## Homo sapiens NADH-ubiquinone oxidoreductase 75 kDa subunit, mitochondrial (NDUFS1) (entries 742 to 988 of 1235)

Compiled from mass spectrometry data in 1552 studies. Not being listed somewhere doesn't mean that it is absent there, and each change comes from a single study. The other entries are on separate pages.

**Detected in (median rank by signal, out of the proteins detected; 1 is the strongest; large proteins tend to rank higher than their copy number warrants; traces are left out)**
* iPSC-derived cardiomyocyte differentiation culture | #1300 of 4400 (1 study)
* HCC827 cells | #1300 of 4500 (2 studies, 670 to 2000)
* monocyte-derived mature dendritic cells | #1200 of 3900 (1 study)
* PEER cells | #1200 of 3400 (1 study)
* aortic smooth muscle cells | #1400 of 5300 (1 study)
* 2102Ep cells | #1100 of 3200 (1 study)
* iPSC-derived skeletal muscle cells | #680 of 1200 (1 study)
* head and neck squamous cell carcinoma tumor | #1900 of 9200 (1 study)
* appendix | #900 of 2000 (1 study)
* cardiac fibroblasts | #1100 of 3200 (2 studies, 730 to 1500)
* HPDE cells | #1000 of 2500 (1 study)
* choroid plexus organoids | #1600 of 6300 (1 study)
* EGI-1 cells | #1500 of 5800 (1 study)
* SK-MEL-239 cells | #1400 of 4700 (1 study)
* RMG-1 cells | #1000 of 2500 (1 study)
* PL-21 cells | #1600 of 5700 (1 study)
* WM-266-4 cells | #1000 of 2500 (1 study)
* HEK293A cells | #1400 of 4400 (1 study)
* Mono-Mac-6 cells | #1600 of 6000 (1 study)
* gastric tumor stroma | #810 of 1500 (1 study)
* Caki-1 cells | #1100 of 2800 (2 studies, 960 to 1200)
* H226 cells | #1200 of 3100 (1 study)
* Flp-In T-REx 293 cells | #1900 of 8300 (1 study)
* epiretinal membrane | #710 of 1200 (1 study)
* QBI-293 cells | #1700 of 7000 (1 study)
* hepatic progenitor cells | #1200 of 3400 (1 study)
* H4 neuroglioma cells | #1200 of 3500 (1 study)
* hCMEC/D3 cells | #1600 of 5500 (2 studies, 1300 to 1900)
* UM-UC-3 cells | #1400 of 4100 (2 studies, 750 to 2000)
* 786-O cells | #850 of 1600 (3 studies, 160 to 990)
* HaCaT cells (Homo sapiens with Human alphaherpesvirus 1) | #1600 of 5800 (1 study)
* SU-DIPGXIII cells | #1100 of 2600 (1 study)
* MKN cells | #1000 of 2200 (1 study)
* H1944 cells | #1100 of 2700 (1 study)
* monocyte-derived mature dendritic cells (Homo sapiens with Human alphaherpesvirus 2) | #1300 of 3900 (1 study)
* articular chondrocytes | #1800 of 7200 (1 study)
* blood neutrophils | #1400 of 3900 (8 studies, middle half 1200 to 1500)
* blastocyst | #1600 of 5800 (1 study)
* HPAF-II cells | #1200 of 2700 (3 studies, 660 to 1400)
* endometrium | #1400 of 4000 (1 study)
* Capan-2 cells | #1100 of 2400 (3 studies, 880 to 1300)
* femoral artery | #1400 of 3600 (1 study)
* intervertebral disc | #840 of 1400 (1 study)
* tumor pericytes | #1700 of 5600 (1 study)
* SEM cells | #2000 of 8100 (1 study)
* HFE145 cells | #1100 of 2400 (1 study)
* cultured adipocytes | #1800 of 6000 (1 study)
* fibroblastic foci | #1200 of 2700 (1 study)
* 2-cell embryo | #1800 of 6100 (1 study)
* A431 cells | #1800 of 6200 (4 studies, 710 to 3000)
* OCI cells | #1200 of 2900 (1 study)
* maternal-fetal contact region | #800 of 1200 (1 study)
* HGEK-16 gingival keratinocytes (Homo sapiens with Aggregatibacter actinomycetemcomitans) | #1300 of 3300 (1 study)
* T2 cells | #1600 of 4700 (1 study)
* B-ALL cells | #990 of 1800 (1 study)
* THP-1 cells (Homo sapiens with Mycobacterium marinum) | #1300 of 3100 (1 study)
* H1975 cells | #1300 of 3000 (1 study)
* gingival crevicular fluid (Homo sapiens with microbial community) | #1200 of 2500 (1 study)
* MO3.13 cells | #1000 of 1800 (4 studies, 780 to 1100)
* myoblasts (Homo sapiens with Zika virus) | #1400 of 3300 (1 study)
* LS174T cells | #1700 of 4700 (2 studies, 960 to 2400)
* diffuse intrinsic pontine glioma cells | #1200 of 2600 (1 study)
* PL45 cells | #1200 of 2500 (1 study)
* kidney organoids | #1500 of 3800 (2 studies, 640 to 2400)
* SiHa cells | #930 of 1400 (1 study)
* BLM cells | #2100 of 7700 (1 study)
* lymph node | #1100 of 2000 (1 study)
* triple-negative breast cancer cells | #1200 of 2300 (1 study)
* circulating osteoprogenitor cells | #1300 of 2900 (1 study)
* iPSC-derived myoblasts | #1900 of 5700 (1 study)
* HFE cells | #1000 of 1700 (1 study)
* THP-1 macrophages (Homo sapiens with Vaccinia virus) | #2100 of 7200 (1 study)
* lung alveoli | #1000 of 1700 (1 study)
* bone marrow mesenchymal progenitor cells | #1500 of 3500 (1 study)
* RCC4 cells | #2000 of 6300 (1 study)
* HGEK-16 gingival keratinocytes (Homo sapiens with Aggregatibacter aphrophilus) | #1500 of 3300 (1 study)
* NCI-H1975 cells | #1900 of 5500 (2 studies, 630 to 3100)
* myoblasts | #1300 of 2700 (2 studies, 1300 to 1400)
* ML-2 cells | #2000 of 5800 (1 study)
* SiHa cells (Homo sapiens with Human papillomavirus type 16) | #1600 of 3900 (1 study)
* mature scar | #980 of 1400 (1 study)
* HGEK-16 gingival keratinocytes | #1400 of 3100 (1 study)
* HGEK-16 gingival keratinocytes (Homo sapiens with Aggregatibacter aphrophilus with Aggregatibacter actinomycetemcomitans) | #1500 of 3300 (1 study)
* myotubes | #1300 of 2500 (3 studies, 660 to 1800)
* HCC1937 cells | #1700 of 4100 (1 study)
* CHME3 cells | #1600 of 3800 (1 study)
* amnion | #1200 of 2100 (1 study)
* aortic valve | #1700 of 3800 (1 study)
* cartilage chondrocytes | #1500 of 3100 (1 study)
* mural thrombus | #1100 of 1700 (1 study)
* HCT-15 cells | #2100 of 5900 (2 studies, 1700 to 2400)
* CFPAC-1 cells | #1300 of 2200 (2 studies, 1100 to 1400)
* NLF cells | #1600 of 3600 (1 study)
* melanoma tumor | #1500 of 2700 (1 study)
* RD cells (Homo sapiens with Enterovirus A71) | #1400 of 2600 (1 study)
* LM2 cells | #2400 of 7400 (1 study)
* lymphoma cell lines | #2700 of 9100 (1 study)
* Flp-In 293 cells | #2500 of 7700 (1 study)
* BxPC-3 cells | #1700 of 3300 (3 studies, 1300 to 1700)
* MDA-MB-415 cells | #1800 of 4000 (1 study)
* mature monocyte-derived dendritic cells (Homo sapiens with human herpesvirus 2) | #1800 of 3800 (1 study)
* mature monocyte-derived dendritic cells | #1800 of 3800 (1 study)
* mammary epithelial and breast cancer cell lines | #1900 of 4300 (1 study)
* premotor cortex | #1800 of 3700 (1 study)
* neutrophils | #1600 of 3100 (4 studies, 1400 to 2100)
* SK-MEL-147 cells | #2800 of 8000 (1 study)
* MRC-5 cells | #1800 of 3500 (1 study)
* neuroblastoma cells | #1900 of 3800 (1 study)
* epithelial cells | #1700 of 2900 (1 study)
* LGG275 astrocytoma cells | #2400 of 5300 (1 study)
* SCC61 cells | #1900 of 3300 (1 study)
* HMEC-1 cells | #2100 of 3300 (1 study)
* spleen | #2200 of 3200 (1 study)

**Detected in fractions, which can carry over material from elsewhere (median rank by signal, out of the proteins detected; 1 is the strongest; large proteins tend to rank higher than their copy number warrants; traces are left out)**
* angular gyrus, sarkosyl-insoluble fraction | #36 of 7500 (1 study)
* retina, RIPA buffer extract | #43 of 4600 (1 study)
* MOLM-13 cells, mitochondria | #41 of 2100 (1 study)
* SH-SY5Y cells, mitochondria | #49 of 3000 (1 study)
* cerebral cortex, synaptoneurosomes | #70 of 5400 (1 study)
* HCT116 cells, mitochondria | #44 of 1900 (2 studies, 31 to 57)
* substantia nigra, synaptosomes | #34 of 1100 (1 study)
* retinal pigment epithelium, mitochondria-enriched fraction | #69 of 4100 (1 study)
* kidney tubulointerstitium, cellular fraction | #49 of 2000 (1 study)
* angular gyrus, Sarkosyl-soluble fraction | #71 of 4000 (1 study)
* glomerulus, cellular fraction | #56 of 2300 (1 study)
* skeletal muscle, mitochondria-enriched fraction | #42 of 1100 (1 study)
* K562 cells, mitochondria | #90 of 3100 (1 study)
* MCF-12F cells, mitochondria | #77 of 2100 (1 study)
* fibroblasts, mitochondria | #87 of 2300 (1 study)
* brain, sarkosyl-insoluble fraction | #95 of 2500 (1 study)
* brain white matter, myelin | #130 of 4600 (1 study)
* HepG2 cells, mitochondria | #79 of 1700 (1 study)
* adipocytes, mitochondria | #110 of 2000 (1 study)
* HEK293T cells, mitochondria | #140 of 2800 (3 studies, 100 to 200)
* U2OS cells, mitochondrial membranes | #160 of 3600 (1 study)
* induced pluripotent stem cells, mitochondria-enriched membranes | #160 of 3300 (1 study)
* metastatic melanoma tissue, extracellular vesicles | #230 of 6000 (1 study)
* PC-3 cells, membranes | #200 of 4600 (1 study)
* HEK293 cells, mitochondria | #160 of 2900 (7 studies, 35 to 590)
* cerebral cortex, microvessels | #240 of 6100 (1 study)
* SK-N-AS cells, plasma membrane | #210 of 4400 (1 study)
* HAP1 cells, mitochondria | #160 of 2700 (1 study)
* U2OS cells, mitochondria-enriched membranes | #200 of 3900 (1 study)
* MCF7 cells, membrane and organelle fraction | #140 of 1800 (1 study)
* iPSC-derived cortical neurons, insoluble fraction | #180 of 3200 (1 study)
* SH-SY5Y cells, cell surface | #160 of 2300 (1 study)
* T47D cells, mitochondria | #150 of 2100 (1 study)
* MDA-MB-231 cells, mitochondria | #150 of 2100 (1 study)
* brain, extracellular matrix | #120 of 1200 (1 study)
* kidney organoids, extracellular matrix | #200 of 3500 (1 study)
* cerebral cortex, insoluble fraction | #120 of 1200 (1 study)
* gastric mucus, mucus | #110 of 970 (1 study)
* spinal cord, synaptoneurosomes | #270 of 5500 (1 study)
* HEK293 cells, polysome fractions 9-10 | #200 of 2900 (1 study)
* trophectoderm stem cells, nanovesicles | #170 of 2100 (1 study)
* CD138+ myeloma plasma cells, cell surface | #85 of 510 (1 study)
* kidney tubulointerstitium, extracellular matrix-enriched fraction | #150 of 1500 (1 study)
* RPMI 8226 cells, cell surface | #210 of 2900 (2 studies, 190 to 230)
* skin, amyloid fibril extract | #170 of 1900 (1 study)
* kidney organoids, cellular fraction | #260 of 4100 (1 study)
* brain microvessels, microvessels | #160 of 1600 (1 study)
* myeloma plasma cells, cell surface | #190 of 2000 (1 study)
* fetal cortex cerebroids, soluble ECM fraction | #230 of 2800 (1 study)
* fibroblasts, organelles | #360 of 6700 (1 study)
* HL-60 cells, SMA-resistant membranes | #170 of 1400 (1 study)
* dermal fibroblasts, extracellular matrix | #170 of 1400 (1 study)
* NCI-H358 tumoroids, extracellular matrix extract | #230 of 2500 (1 study)
* neuroblastoma xenograft, plasma membrane | #300 of 4300 (1 study)
* BV-173 cells, cell surface | #240 of 2500 (1 study)
* liver, microsomes | #300 of 3800 (1 study)
* umbilical vein endothelial cells, mitochondria | #260 of 2900 (1 study)
* HCT116 cells, cytoplasm | #260 of 2700 (1 study)
* spinal cord, insoluble fraction | #130 of 690 (1 study)
* EBV B lymphoblastoid cells, cell surface | #260 of 2700 (1 study)
* liver, low-speed pellet | #300 of 3600 (1 study)
* plasma cells, cell surface | #300 of 3500 (1 study)
* RPE1 cells, chromatin | #350 of 4600 (1 study)
* A549 cells, nucleus | #210 of 1500 (1 study)
* glomerulus, extracellular matrix-enriched fraction | #170 of 1100 (1 study)
* substantia nigra pars compacta, neuromelanin granules | #180 of 1200 (1 study)
* L363 cells, cell surface | #290 of 3000 (1 study)
* SK-N-BE(2)-C cells, plasma membrane | #380 of 4900 (1 study)
* fibroblasts, organelles (Homo sapiens with Murine respirovirus) | #450 of 6700 (1 study)
* K562 cells, SMA-resistant membranes | #150 of 710 (1 study)
* HEK293 cells, soluble fraction | #380 of 4300 (1 study)
* fibroblasts, mitochondria-enriched membranes | #320 of 3100 (1 study)
* cerebral cortex, synaptosomes | #170 of 840 (1 study)
* RS4;11 cells, cell surface | #310 of 2600 (1 study)
* HCT116 cells, nucleus | #340 of 3100 (4 studies, 200 to 450)
* HEK293F cells, microsomes | #370 of 3500 (1 study)
* fibroblasts, nucleus | #510 of 6600 (1 study)
* frontal cortex, extracellular matrix | #190 of 900 (1 study)
* K562 cells, mitochondria insoluble fraction | #340 of 2700 (1 study)
* parietal cortex, extracellular matrix | #160 of 590 (1 study)
* cerebral cortex, sarkosyl-insoluble fraction | #280 of 1800 (1 study)
* lung, insoluble fraction | #250 of 1400 (1 study)
* fibroblasts, nucleus (Homo sapiens with Murine respirovirus) | #550 of 6600 (1 study)
* iPSC-derived cardiac fibroblast matrix, decellularized extracellular matrix | #530 of 5700 (1 study)
* AMO-1 cells, cell surface | #360 of 2600 (3 studies, 250 to 420)
* skin, soluble ECM extract | #190 of 700 (1 study)
* SUP-B15 cells, cell surface | #340 of 2300 (1 study)
* K562 cells, mitochondria soluble fraction | #330 of 2200 (1 study)
* U2OS cells, nucleus | #290 of 1600 (1 study)
* MCF7 cells, nucleus | #230 of 980 (1 study)
* NLF cells, plasma membrane | #480 of 4300 (1 study)
* engineered vascular tissue, ECM-enriched extract (guanidine) | #650 of 7800 (1 study)
* NCCIT cells, membranes | #440 of 3400 (1 study)
* HEK293 cells, exported nanoparticle-condensate complexes | #400 of 2500 (1 study)
* retina, lysis buffer extract | #540 of 4400 (1 study)
* SEM cells, cell surface | #390 of 2400 (1 study)
* HCT116 cells, membranes | #460 of 3100 (2 studies, 300 to 610)
* KG-1a cells, SMA-resistant membranes | #430 of 2700 (1 study)
* engineered vascular tissue, soluble extract | #760 of 8100 (1 study)
* fetal cortex cerebroids, insoluble extracellular matrix fraction | #430 of 2500 (1 study)
* BEL-1 cells, cell surface | #420 of 2300 (1 study)
* middle frontal gyrus, membranes | #360 of 1700 (1 study)
* DOK cells, migrasomes | #420 of 2300 (1 study)
* HEK293 cells, nucleoplasm | #520 of 3400 (1 study)
* Jurkat cells, SMA-resistant membranes | #340 of 1500 (1 study)
* REH cells, cell surface | #430 of 2300 (1 study)
* glioblastoma cells, mitochondria-associated membranes | #780 of 7500 (1 study)
* white matter, extracellular vesicles | #530 of 3500 (1 study)
* prefrontal cortex, large extracellular vesicles | #300 of 1100 (1 study)
* IMR-5 cells, plasma membrane | #620 of 4500 (1 study)
* pancreatic cancer cell lines, nucleus | #510 of 2800 (1 study)
* SK-BR-3 cells, membranes | #480 of 2500 (1 study)
* substantia nigra, neuromelanin granules | #410 of 1800 (1 study)
* H1299 cells, nuclear inclusions | #590 of 3300 (1 study)
* LAPC-4 cells, extracellular vesicles | #800 of 5600 (1 study)
* KBM-7 cells, chromatin | #610 of 3200 (1 study)
* 16HBE14o- cells, microvesicles | #670 of 3800 (1 study)
* HAP1 cells, nucleus | #540 of 2400 (1 study)
* liver, RIPA-soluble fraction | #520 of 2200 (1 study)
* HEK293F cells, nucleus | #790 of 5100 (1 study)
* TOM-1 cells, cell surface | #540 of 2300 (1 study)
* HEK293 cells, polysome fractions 11-20 | #540 of 2300 (1 study)
* hippocampus, RIPA buffer extract | #740 of 4200 (1 study)
* BEAS-2B cells, nucleus | #700 of 3600 (1 study)
* IMR-90 cells, insoluble fraction | #1000 of 7300 (1 study)
* U2OS cells, chromatin | #720 of 3600 (2 studies, 600 to 830)
* ARH-77 cells, cell surface | #600 of 2500 (1 study)
* HEK293 cells, chromatin | #820 of 4500 (1 study)
* KOPN-8 cells, cell surface | #580 of 2100 (1 study)
* Huh7 cells, cytoplasm | #950 of 5700 (1 study)
* Kelly cells, plasma membrane | #740 of 3400 (1 study)
* NB-EBC1 cells, plasma membrane | #920 of 5000 (1 study)
* C-33 A cells, cytoplasm | #630 of 2300 (1 study)
* NCI-H358 cells in decellularized lung scaffold, extracellular matrix extract (Homo sapiens with Rattus norvegicus) | #710 of 3000 (1 study)